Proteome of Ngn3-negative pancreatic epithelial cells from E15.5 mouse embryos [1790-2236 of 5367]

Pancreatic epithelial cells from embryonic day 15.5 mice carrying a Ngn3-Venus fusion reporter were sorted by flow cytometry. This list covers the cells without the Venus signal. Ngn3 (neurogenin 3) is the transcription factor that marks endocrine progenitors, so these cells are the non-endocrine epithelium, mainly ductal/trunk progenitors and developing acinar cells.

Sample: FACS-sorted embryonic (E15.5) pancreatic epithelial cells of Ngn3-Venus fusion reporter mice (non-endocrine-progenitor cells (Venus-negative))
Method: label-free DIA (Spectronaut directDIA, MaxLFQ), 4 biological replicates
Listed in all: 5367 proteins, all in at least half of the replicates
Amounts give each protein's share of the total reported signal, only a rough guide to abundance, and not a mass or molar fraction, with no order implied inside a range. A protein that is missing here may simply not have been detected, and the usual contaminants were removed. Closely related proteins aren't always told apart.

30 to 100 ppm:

Aaas
Aarsd1
Acaca
Acad8
Acbd3
Acp6
Actr1b
Acy1
Ada
Ago1
Ahcyl2
Ahnak2
Aip
Akt1
Aldh1a1
Aldoc
Anapc4
Ankfy1
Ap1m2
Ap3s1
Apmap
Arf6
Arfgap2
Arfgap3
Arhgef2
Arl2
Armc10
Ash2l
Asl
Atl3
Atp1b3
Atp6v0d1
Atp6v1b2
Atpaf1
Baiap2l1
Bckdha
Birc6
Bpnt1
Brd4
Brix1
Bst2
Bud31
Ca2
Cavin2
Cbfb
Ccdc25
Ccdc6
Cd2bp2
Cdc23
Cdk5rap3
Cdk6
Cdkn2aipnl
Cela2a
Champ1
Chchd6
Chdh
Chmp1a
Chmp2a
Cirbp
Cisd1
Cisd2
Cks1b
Clptm1l
Cltb
Cnot2
Cnpy3
Coasy
Col6a1
Col6a2
Commd5
Copg2
Cops8
Cpe
Cpq
Cpsf1
Cpsf7
Cracdl
Creb1
Crip2
Crkl
Cryz
Csad
Csnk1d
Csnk2a2
Cstf3
Ctps2
Ctsa
Ctsc
Cul3
Cybc1
Cyfip1
Cyp20a1
Dcaf13
Dcaf8
Dctn1
Dctn3
Dcun1d5
Ddi2
Ddrgk1
Ddx18
Ddx20
Ddx42
Ddx47
Dhrs7b
Dnajc10
Dnajc11
Dnajc19
Dnajc9
Dnph1
Dnttip2
Dus3l
Ech1
Echdc1
Eci2
Eef1a2
Efl1
Ei24
Eif2b3
Eif4ebp2
Eif4g2
Emc1
ENSEMBL:ENSBTAP00000007350 taurus) similar to Complement C4-A precursor
ENSEMBL:ENSBTAP00000014147 taurus) 12 kDa protein
Ephb2
Epm2aip1
Ergic3
Ero1a
Etfdh
Exosc3
Exosc5
Exosc6
Exosc9
FAM120A
Fam3c
Fam50a
Fdxr
Fis1
Fkbp5
Fnbp4
Fnta
Frg1
Fto
Fxn
Gabpa
Galk2
Gatad2a
Gatd1
Gc
Gcdh
Gclm
Gfm1
Gga1
Gga2
Ggt1
Gm14124
Gmds
Gmeb1
Gna11
Golga2
Golga5
Golgb1
Golim4
Gpc3
Gpd1l
Gpt2
Gpx8
Grsf1
Gsk3a
Gsk3b
Gtf2b
Gtf2e2
Hagh
Herc4
Hexim1
Hgh1
Hibch
Hint2
Hk2
Hmgb3
Hmgcs2
Hp
Hsd17b12
Hsd17b8
Hspa13
Hspa14
Iars2
Ifitm2
Imp3
Imp4
Ins1
Ints12
Ipo4
Irf3
Isy1
Itgav
Ivns1abp
Kctd12
Kdm1a
Klc3
Kpna4
Kras
Lactb2
Lancl1
Las1l
Lpp
Lrp1
Lrrc71
Lsm2
Lypla1
Lyplal1
Lzic
Mad1l1
Maoa
Map2k1
Map2k2
Map2k3
Mat1a
Maz
Mccc1
Mcfd2
Mcts1
Mdp1
Mecom
Meis1
Memo1
Mgat2
MGI:1916405
Mia2
Minpp1
Mix23
Morf4l1
Mpst
Mrpl13
Mrpl18
Mrpl45
Mrpl50
Mrpl53
Mrpl58
Msh6
Msto1
Mtdh
Mtmr7
Muc1
Mycbp
Myo9b
Naa38
Nadk2
Ndufa11
Ndufa6
Ndufb3
Ndufb8
Ndufs7
Nfatc2
Nhlrc2
Nhp2
Niban1
Nifk
Nipsnap1
Nipsnap3b
Nit1
Nmt1
Nnt
Npepl1
Nrm
Nt5c
Nucb2
Nucks1
Nup214
Nup58
Nvl
Os9
Osbp
Otud6b
Oxct1
P3h3
P4ha2
Pak3
Paox
Papss1
Parva
Pc
Pcmt1
Pdcd11
Pdcd4
Pds5b
Pecr
Pes1
Pgm2
Phax
Pigk
Pik3ap1
Pkn1
Plod1
Plpbp
Pmm2
Poglut1
Pold1
Poldip3
Polr2a
Polr2c
Polr2g
Polr2h
Ppie
Ppm1b
Ppp1r8
Ppp3r1
Ppp6r3
Praf2
Prim1
Prkacb
Prkar2a
Prkra
Prpf40a
Prpsap1
Prxl2a
Psmg1
Ptk2
Pura
Pus7
Pwp1
Pym1
Qrich1
Rab27a
Rad50
Rap1gap
Rbbp5
Rbbp9
Rbm17
Rbm22
Rbm6
Rbm7
Rbms1
Rfc3
Rnf114
Rock1
Rpia
Rpl37
Rrm2
Rrp15
Rrs1
Rsu1
Sart1
Sbno1
Scaf4
Sccpdh
Scfd1
Sco1
Scrn2
Sdhd
Sec62
Serf2
Sf3b5
Sfn
Sfr1
Sh3glb1
Sh3glb2
Sil1
Sin3a
Slc1a5
Slc25a20
Slc2a1
Slx9
Smad2
Smarca4
Smarcb1
Sms
Smtnl2
Snrpd1
Snx4
Spag7
Srp14
Srp19
Srp72
Srrm1
Srsf4
Ssu72
St14
Stard10
Stk24
Stk39
Stoml2
Strn
Sts
Stx6
Supt5h
Suz12
Sypl1
Taf15
Tbcc
Tcof1
Tes
Tfam
Thoc1
Thoc3
Thoc7
Tiprl
Tjp1
Tmed1
Tmem109
Tmem209
Tmem254
Tmx2
Tmx4
Tomm5
Tor1aip1
Tp53bp1
Tram1
Trim25
Trip12
Trip13
Trip4
Tsnax
Ttc1
Ttc4
Tubb3
Ube2h
Ube4b
Ubr4
Unc119b
Urm1
Usp47
Usp7
Vamp2
Vamp8
Vbp1
Vps29
Vps36
Vti1b
Vwa5a
Wasl
Wbp2
Wdr18
Wdr35
Wdr5
Wdr70
Wdr74
Ybx3
Yeats4
Yipf5
Ylpm1
Yy1
Zc3h14
Zc3h4
Zcchc8
Zfand6
Zmym4
Znf428